== MDA7.16 (Glycine-rich protein / oleosin) in Arabidopsis thaliana [Q9FKT7] ==

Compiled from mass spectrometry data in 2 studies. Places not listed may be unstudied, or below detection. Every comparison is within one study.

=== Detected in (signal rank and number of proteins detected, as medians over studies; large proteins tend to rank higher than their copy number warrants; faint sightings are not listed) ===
- seed [rank 1700 of 7800 (1 study)]

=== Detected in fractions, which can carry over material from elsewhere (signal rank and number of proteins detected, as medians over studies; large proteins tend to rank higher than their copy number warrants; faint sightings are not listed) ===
- seed, monosomes [rank 590 of 6300 (1 study)]
- seed, polysomes [rank 780 of 5300 (1 study)]

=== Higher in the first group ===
- imbibed (48 h) vs after-ripened seeds, monosomal fraction — seeds of Arabidopsis thaliana accession Cvi-0 — 2.5× (n=3)
- Cvi-0 vs Col-0, imbibed seeds, monosomal fraction — seeds of Arabidopsis thaliana accession Cvi-0 vs seeds of Arabidopsis thaliana accession Col-0 — 3.3× (n=3)